Small ribosomal subunit protein eS10 (RPS10) in Homo sapiens [P46783] (entries 1 to 275 of 1100)

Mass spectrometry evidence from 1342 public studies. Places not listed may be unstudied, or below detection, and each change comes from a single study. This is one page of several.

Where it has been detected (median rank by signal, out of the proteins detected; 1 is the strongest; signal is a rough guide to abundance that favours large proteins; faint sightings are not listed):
MDA-MB-415 cells	no. 23 of 4000 (1 study)
iPSC-derived cardiomyocyte differentiation culture	no. 32 of 4400 (1 study)
Flp-In 293 cells	no. 53 of 7700 (1 study)
iPSC-derived endothelial cells	no. 55 of 6700 (1 study)
colon cancer cells	no. 53 of 6100 (1 study)
articular chondrocytes	no. 67 of 7200 (1 study)
HMy2.C1R cells	no. 71 of 7700 (1 study)
bone marrow plasma cells	no. 52 of 3900 (1 study)
HEK293 Flp-In cells	no. 81 of 8400 (1 study)
OV81.2 cells	no. 75 of 7200 (1 study)
mammary xenograft tumor (Homo sapiens with Mus musculus)	no. 82 of 8100 (1 study)
NCI-H660 cells	no. 99 of 9500 (1 study)
ChiPS4 cells	no. 65 of 3900 (1 study)
cardiac fibroblasts	no. 66 of 3900 (1 study)
SK-MEL-239 cells	no. 72 of 4700 (1 study)
mobilized peripheral blood CD34+ cells	no. 110 of 8300 (1 study)
QBI-293 cells	no. 100 of 7000 (1 study)
SNU-423 cells	no. 100 of 6600 (1 study)
A2780 cells	no. 110 of 7300 (3 studies, 53 to 540)
MelJuSo cells	no. 100 of 6700 (1 study)
skin organoid epidermis	no. 110 of 7100 (1 study)
HCC1937 cells	no. 88 of 4100 (1 study)
CHME3 cells	no. 87 of 3800 (1 study)
leukemic stem/progenitor cells	no. 130 of 7800 (1 study)
K029A cells	no. 120 of 6600 (1 study)
Ramos cells	no. 120 of 5500 (4 studies, 59 to 320)
epidermis of skin equivalent	no. 96 of 3700 (1 study)
OV231 cells	no. 140 of 7200 (1 study)
DU145 cells	no. 130 of 6200 (2 studies, 67 to 190)
HaCaT cells (Homo sapiens with Human alphaherpesvirus 1)	no. 120 of 5800 (1 study)
epithelial cells	no. 89 of 2900 (1 study)
A549-ACE2 cells (Homo sapiens with Severe acute respiratory syndrome-related coronavirus)	no. 130 of 5700 (1 study)
bronchial epithelial cells (Homo sapiens with Severe acute respiratory syndrome coronavirus 2)	no. 120 of 5400 (1 study)
SNU-C5 cells	no. 150 of 8000 (1 study)
bronchial epithelial cells (Homo sapiens with Severe acute respiratory syndrome-related coronavirus)	no. 130 of 5400 (1 study)
SEM cells	no. 160 of 8100 (1 study)
brain endothelial cells	no. 160 of 8500 (1 study)
Hep3B2.1-7 cells	no. 140 of 6600 (1 study)
bronchial epithelial cells	no. 130 of 5500 (1 study)
kidney endothelial cells	no. 170 of 8500 (1 study)
SW620 cells	no. 150 of 6500 (5 studies, 100 to 480)
pluripotent stem cells	no. 140 of 5600 (1 study)
SK-HEP-1 cells	no. 110 of 3600 (1 study)
LNCaP AI cells	no. 160 of 6700 (1 study)
telencephalic organoids	no. 150 of 5900 (1 study)
BT-20 cells	no. 150 of 6000 (2 studies, 44 to 250)
T2 cells	no. 130 of 4700 (1 study)
SNU-C5 cells (Homo sapiens with Escherichia coli)	no. 180 of 9100 (1 study)
T-ALL cells	no. 130 of 4800 (2 studies, 80 to 190)
LS174T cells	no. 150 of 6000 (1 study)
NLF cells	no. 120 of 3600 (1 study)
U1 cells (Homo sapiens with Human immunodeficiency virus 1)	no. 160 of 6400 (1 study)
diffuse intrinsic pontine glioma cells	no. 100 of 2600 (1 study)
trophectoderm-like cells	no. 200 of 8600 (1 study)
double-positive cells	no. 160 of 5800 (1 study)
SU-DIPGXIII cells	no. 110 of 2600 (1 study)
OKF6/TERT1 cells	no. 140 of 4100 (1 study)
adipose-derived stem cells	no. 120 of 3100 (1 study)
neurons	no. 170 of 5800 (1 study)
renal proximal tubular epithelial cells	no. 190 of 7500 (1 study)
pancreatic neuroendocrine neoplasm	no. 180 of 7000 (1 study)
renal proximal tubular epithelial cells (Homo sapiens with BK polyomavirus)	no. 190 of 7500 (1 study)
lymphoma cell lines	no. 210 of 9100 (1 study)
1BR3-hTERT cells	no. 190 of 7400 (1 study)
AMO-1 cells	no. 140 of 3900 (2 studies, 120 to 160)
aortic endothelial cells	no. 210 of 8600 (1 study)
fibroblasts (Homo sapiens with Human betaherpesvirus 5)	no. 190 of 6900 (1 study)
EA.hy926 cells	no. 200 of 7900 (2 studies, 150 to 250)
MRC-5 cells (Homo sapiens with Simian adenovirus Y25 with Severe acute respiratory syndrome coronavirus 2)	no. 180 of 5900 (1 study)
liver endothelial cells	no. 210 of 8400 (1 study)
pelvis bone marrow	no. 170 of 5500 (1 study)
induced pluripotent stem cells	no. 200 of 7200 (19 studies, middle half 130 to 380)
metastatic tumor	no. 100 of 2100 (1 study)
Huh7 cells (Homo sapiens with MERS coronavirus)	no. 190 of 6900 (1 study)
teratoma	no. 140 of 3400 (1 study)
IMR-32 cells	no. 130 of 3200 (1 study)
HT-1080 cells	no. 190 of 6600 (4 studies, 53 to 250)
oral squamous cell carcinoma	no. 160 of 4600 (1 study)
Merkel cell carcinoma xenograft tumor (Homo sapiens with Mus musculus)	no. 240 of 11000 (1 study)
A431 cells	no. 210 of 8000 (2 studies, 170 to 250)
blood outgrowth endothelial cells	no. 220 of 8300 (1 study)
NBL-S cells	no. 150 of 3900 (1 study)
HT-29 cells	no. 210 of 7500 (5 studies, 28 to 440)
lung endothelial cells	no. 220 of 8500 (1 study)
A549-ACE2 cells	no. 190 of 5700 (3 studies, 130 to 3400)
A549-ACE2 cells (Homo sapiens with Severe acute respiratory syndrome coronavirus 2)	no. 190 of 5700 (3 studies, 120 to 3300)
SK-MEL-147 cells	no. 220 of 8000 (1 study)
AC16 cells	no. 200 of 6500 (2 studies, 170 to 230)
MRC-5 cells	no. 190 of 5900 (1 study)
HUVEC	no. 210 of 6500 (5 studies, 69 to 790)
glioma stem cells	no. 220 of 7000 (3 studies, 90 to 310)
stratum corneum	no. 150 of 3500 (1 study)
KM12SM cells	no. 210 of 6700 (1 study)
cardiac endothelial cells	no. 240 of 8400 (1 study)
LS180 cells	no. 270 of 11000 (1 study)
OVCAR-8 cells	no. 170 of 4100 (2 studies, 67 to 270)
EBC-1 cells	no. 220 of 7100 (1 study)
A375 cells	no. 200 of 6000 (13 studies, middle half 170 to 270)
BT40 cells	no. 180 of 4600 (1 study)
EGI-1 cells	no. 200 of 5800 (1 study)
MOLT-4 cells	no. 190 of 5000 (1 study)
OVCAR-3 cells	no. 230 of 7300 (3 studies, 160 to 240)
KM12C cells	no. 220 of 6800 (1 study)
BT-474 cells	no. 210 of 6100 (3 studies, 110 to 1100)
tumor	no. 220 of 6200 (1 study)
BLM cells	no. 240 of 7700 (1 study)
mesangial cells	no. 230 of 6800 (1 study)
HFFF2 cells (Homo sapiens with Human betaherpesvirus 5)	no. 230 of 6800 (1 study)
cortical plate	no. 140 of 2600 (1 study)
esophageal epithelium	no. 140 of 2500 (1 study)
TIG-3 cells	no. 230 of 6700 (1 study)
HAP1 cells	no. 240 of 7100 (10 studies, middle half 150 to 440)
SaOS-2 cells	no. 240 of 7000 (1 study)
vertebra bone marrow	no. 210 of 5400 (1 study)
Huh7 cells (Homo sapiens with SARS coronavirus)	no. 230 of 6500 (1 study)
T-REx-293 cells	no. 240 of 7100 (2 studies, 210 to 280)
urothelial cells	no. 250 of 7500 (1 study)
ventricular zone	no. 150 of 2600 (1 study)
MEG-01 cells	no. 250 of 7300 (2 studies, 230 to 280)
patient-derived tumoroids	no. 240 of 6600 (1 study)
cholangiocytes	no. 260 of 7500 (1 study)
SCaBER cells	no. 220 of 5400 (1 study)
microglia	no. 250 of 7200 (1 study)
iPSC-derived cardiomyocytes	no. 230 of 6000 (5 studies, 130 to 520)
Huh7 xenograft tumor (Homo sapiens with Mus musculus)	no. 200 of 4400 (1 study)
fibroblasts	no. 250 of 6800 (5 studies, 80 to 420)
embryoid bodies	no. 260 of 7200 (1 study)
iPSC-derived neurons	no. 240 of 6600 (5 studies, 16 to 580)
dermal fibroblasts	no. 230 of 5700 (9 studies, middle half 170 to 500)
H1792 cells	no. 170 of 2900 (1 study)
HFFF-TERT fibroblasts (Homo sapiens with Vaccinia virus)	no. 260 of 6900 (2 studies, 240 to 270)
hTERT RPE-1 cells	no. 270 of 7800 (2 studies, 59 to 490)
Huh-7 Lunet cells	no. 160 of 2700 (1 study)
OECM-1 cells	no. 260 of 6700 (1 study)
endothelial colony forming cells	no. 290 of 8300 (1 study)
HEK293 cells	no. 240 of 5900 (42 studies, middle half 140 to 410)
exocrine pancreas	no. 240 of 5800 (2 studies, 220 to 260)
HepG2 cells	no. 260 of 6700 (15 studies, middle half 140 to 370)
HFFF-TERT fibroblasts	no. 260 of 6900 (2 studies, 240 to 290)
intestinal organoid monolayers (Homo sapiens with microbial community)	no. 250 of 6300 (1 study)
cancer-associated fibroblasts	no. 260 of 6700 (2 studies, 240 to 290)
HEL cells	no. 240 of 5500 (1 study)
VL-17A cells	no. 250 of 6100 (1 study)
urothelial cells (Homo sapiens with BK polyomavirus)	no. 280 of 7500 (1 study)
MCF7 and T47D cells	no. 280 of 7400 (1 study)
SUM159PT cells	no. 260 of 6400 (3 studies, 160 to 690)
breast cell lines	no. 160 of 2300 (1 study)
A549 cells (Homo sapiens with Simian adenovirus Y25 with Severe acute respiratory syndrome coronavirus 2)	no. 260 of 6400 (1 study)
A549 cells	no. 260 of 6200 (27 studies, middle half 160 to 560)
DAOY cells	no. 250 of 5900 (2 studies, 54 to 450)
patient-derived glioblastoma cells	no. 210 of 4100 (1 study)
MV4-11 cells	no. 270 of 6300 (6 studies, 78 to 1300)
Huh7 cells	no. 270 of 6500 (14 studies, middle half 200 to 320)
glioblastoma stem cells	no. 200 of 3400 (1 study)
T47D cells	no. 210 of 3800 (7 studies, 88 to 810)
H4 neuroglioma cells	no. 200 of 3500 (1 study)
NT2 cells	no. 260 of 6100 (2 studies, 46 to 480)
CD34+ bone marrow cells	no. 220 of 4100 (1 study)
RD cells	no. 300 of 7700 (2 studies, 220 to 380)
iPSC-derived podocytes	no. 200 of 3400 (1 study)
LUHMES cells	no. 230 of 4700 (2 studies, 81 to 390)
pheochromocytoma cells	no. 210 of 3600 (1 study)
HEK293T cells	no. 240 of 4900 (45 studies, middle half 180 to 420)
coronary artery endothelial cells	no. 220 of 3900 (4 studies, 150 to 590)
JeKo-1 cells	no. 260 of 5500 (1 study)
SW480 cells	no. 280 of 6700 (6 studies, 110 to 590)
Mast97 cells	no. 320 of 8700 (1 study)
THP-1 cells (Homo sapiens with Semliki Forest virus)	no. 240 of 4900 (1 study)
293T cells (Homo sapiens with Severe acute respiratory syndrome coronavirus 2)	no. 300 of 7600 (1 study)
ACH-3P cells	no. 180 of 2600 (1 study)
MIA PaCa-2 cells	no. 250 of 5200 (10 studies, middle half 230 to 340)
NCI-H2030 cells	no. 260 of 5600 (2 studies, 160 to 370)
RPE1 cells	no. 200 of 3000 (5 studies, 110 to 350)
exocrine pancreas parenchyma	no. 180 of 2500 (1 study)
dermal microvascular endothelial cells	no. 290 of 6500 (1 study)
C-28/I2 cells	no. 220 of 3800 (1 study)
HFF-1 cells (Homo sapiens with Monkeypox virus)	no. 200 of 3000 (1 study)
A549 cells (Homo sapiens with Influenza A virus)	no. 330 of 8600 (3 studies, 320 to 550)
umbilical vein endothelial cells	no. 260 of 5400 (5 studies, 71 to 490)
RPMI-8226 cells	no. 250 of 4900 (3 studies, 130 to 420)
DLD-1 cells	no. 250 of 4600 (7 studies, 220 to 640)
BE(2)-C cells	no. 270 of 5400 (2 studies, 260 to 270)
KM12 cells	no. 270 of 5500 (2 studies, 41 to 500)
kidney tubular epithelial cells	no. 350 of 9200 (1 study)
HFF-1 cells	no. 250 of 4700 (4 studies, 150 to 520)
NB1 cells	no. 340 of 8300 (2 studies, 87 to 580)
D283 Med cells	no. 360 of 9600 (1 study)
Jurkat cells	no. 300 of 6500 (14 studies, middle half 220 to 520)
melanoma tumor	no. 190 of 2700 (1 study)
T cells	no. 230 of 3700 (7 studies, 81 to 880)
KCNR cells	no. 350 of 8700 (1 study)
induced neurons	no. 290 of 5900 (5 studies, 210 to 760)
bone marrow mesenchymal progenitor cells	no. 220 of 3500 (1 study)
H9 embryonic stem cells	no. 260 of 4600 (1 study)
RCC4 cells	no. 300 of 6300 (1 study)
HaCaT cells	no. 210 of 3000 (8 studies, middle half 170 to 510)
iPSC-derived astrocytes (Homo sapiens with JC polyomavirus)	no. 340 of 7600 (1 study)
GSC456 glioblastoma stem cells	no. 320 of 7000 (1 study)
LPS141 cells	no. 320 of 6600 (1 study)
jejunal enteroids	no. 320 of 6700 (1 study)
HPNE cells	no. 270 of 4900 (1 study)
HK-2 cells	no. 260 of 4600 (2 studies, 240 to 290)
Calu-3 cells (Homo sapiens with Severe acute respiratory syndrome coronavirus 2)	no. 340 of 7400 (3 studies, 100 to 770)
hESC-derived organoids	no. 330 of 7200 (1 study)
RH36 cells	no. 260 of 4300 (1 study)
hepatic progenitor cells	no. 230 of 3400 (1 study)
HCT116 cells	no. 300 of 5700 (23 studies, middle half 210 to 500)
NT2-D1 cells	no. 280 of 4800 (1 study)
KGN cells	no. 260 of 4100 (3 studies, 130 to 2100)
brain microvascular endothelial cells	no. 270 of 4500 (4 studies, 150 to 480)
kidney organoids	no. 250 of 3800 (2 studies, 230 to 260)
A549 cells (Homo sapiens with Severe acute respiratory syndrome coronavirus 2)	no. 260 of 4100 (4 studies, 190 to 420)
fibroblasts (Homo sapiens with human cytomegalovirus)	no. 330 of 6600 (1 study)
neural progenitor cells	no. 310 of 5700 (5 studies, 150 to 530)
MAST109 cells	no. 380 of 8700 (1 study)
duodenum	no. 160 of 1500 (1 study)
THP-1 macrophages (Homo sapiens with Vaccinia virus)	no. 350 of 7200 (1 study)
SK-MEL-2 cells	no. 340 of 6600 (1 study)
MCF10A cells	no. 280 of 4500 (8 studies, middle half 220 to 420)
SH-SY5Y cells	no. 360 of 7300 (14 studies, middle half 260 to 490)
JHOC-5 cells	no. 350 of 6900 (2 studies, 48 to 650)
esophagus	no. 250 of 3400 (5 studies, 130 to 520)
pericytes (Homo sapiens with Human immunodeficiency virus 1 with Severe acute respiratory syndrome coronavirus 2)	no. 340 of 6500 (1 study)
liver sinusoidal endothelial cells	no. 350 of 6800 (1 study)
HFFF2 cells	no. 350 of 6700 (1 study)
OE19 cells	no. 250 of 3200 (1 study)
RKO cells	no. 310 of 5200 (7 studies, 89 to 1000)
dentate gyrus	no. 300 of 4900 (1 study)
neural stem cells	no. 400 of 8400 (2 studies, 240 to 560)
HFFF-TERT fibroblasts (Homo sapiens with Human betaherpesvirus 5)	no. 360 of 7000 (2 studies, 230 to 500)
CD4+ T cells	no. 380 of 7700 (3 studies, 230 to 600)
Ishikawa cells	no. 360 of 6800 (1 study)
SK-MEL-28 cells	no. 370 of 7000 (2 studies, 230 to 510)
THP-1 macrophages	no. 310 of 4800 (8 studies, middle half 250 to 420)
valve interstitial cells	no. 390 of 7600 (1 study)
colon goblet cells	no. 370 of 6800 (1 study)
prostate cancer cells	no. 380 of 7100 (3 studies, 160 to 680)
293T cells	no. 340 of 5400 (2 studies, 310 to 360)
K562 cells	no. 360 of 6000 (22 studies, middle half 190 to 630)
skull bone marrow	no. 300 of 4300 (1 study)
pancreas	no. 270 of 3600 (6 studies, 120 to 430)
Caki-1 cells	no. 160 of 1200 (1 study)
colorectal adenoma	no. 330 of 5200 (2 studies, 280 to 380)
MCF7 cells	no. 310 of 4600 (29 studies, middle half 230 to 480)
AGS cells	no. 340 of 5300 (3 studies, 67 to 800)
SCC-25 cells	no. 270 of 3300 (1 study)
BT-549 cells	no. 390 of 7000 (3 studies, 250 to 480)
liver metastasis	no. 390 of 7000 (1 study)
rectal cancer	no. 300 of 4000 (1 study)
synovial membrane	no. 390 of 7000 (1 study)
medulloblastoma tumor	no. 430 of 8300 (1 study)
NCI-H1650 cells	no. 270 of 3300 (1 study)
tumor pericytes	no. 350 of 5600 (1 study)
meibomian gland carcinoma cells	no. 290 of 3800 (1 study)
H460 cells	no. 380 of 6500 (1 study)
HSMM-C3 cells	no. 310 of 4100 (1 study)
MFM223 and MDA-MB-231 cells	no. 400 of 6900 (1 study)
colorectal cancer organoids	no. 330 of 4600 (4 studies, 70 to 630)
NCI-H23 cells	no. 370 of 6100 (2 studies, 370 to 380)
ReN-derived astrocytes	no. 230 of 2300 (1 study)
skin tumor	no. 290 of 3500 (2 studies, 130 to 440)
fibroblasts (Homo sapiens with Murine respirovirus)	no. 410 of 7300 (1 study)
LN-229 cells	no. 210 of 2000 (2 studies, 100 to 330)
MDA-MB-468 cells	no. 380 of 6200 (4 studies, 330 to 670)
A549 cells (Homo sapiens with Human adenovirus C serotype 5)	no. 370 of 5600 (1 study)
HK-2 cells (Homo sapiens with Severe acute respiratory syndrome coronavirus 2)	no. 320 of 4300 (1 study)
pericytes (Homo sapiens with Severe acute respiratory syndrome coronavirus 2)	no. 400 of 6500 (1 study)
AML blasts	no. 350 of 5000 (1 study)
TEX cells	no. 410 of 6800 (1 study)
HGEK-16 gingival keratinocytes (Homo sapiens with Aggregatibacter aphrophilus)	no. 280 of 3300 (1 study)
glioblastoma cells	no. 350 of 5000 (6 studies, 110 to 890)
head and neck squamous cell carcinoma tumor	no. 480 of 9200 (1 study)
pancreatic cancer cells	no. 400 of 6300 (3 studies, 85 to 590)
C3A cells	no. 300 of 3400 (1 study)
HGEK-16 gingival keratinocytes (Homo sapiens with Aggregatibacter aphrophilus with Aggregatibacter actinomycetemcomitans)	no. 290 of 3300 (1 study)